## pvdE (Pyoverdine biosynthesis protein PvdE), Pseudomonas aeruginosa [Q9I183]

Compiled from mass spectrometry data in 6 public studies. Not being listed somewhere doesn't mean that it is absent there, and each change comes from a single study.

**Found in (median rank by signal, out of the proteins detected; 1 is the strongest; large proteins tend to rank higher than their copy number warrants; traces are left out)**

• cultured cells: no. 1100 of 2400 (6 studies, 220 to 2500)
• intracellular in epithelial cells (Pseudomonas aeruginosa with Homo sapiens): no. 2000 of 4200 (1 study)

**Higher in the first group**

• Pseudomonas aeruginosa UCBPP-PA14 cells in MOPS minimal medium; nutrient-replete growth vs 48 h nitrogen starvation: 8.1× (n=4)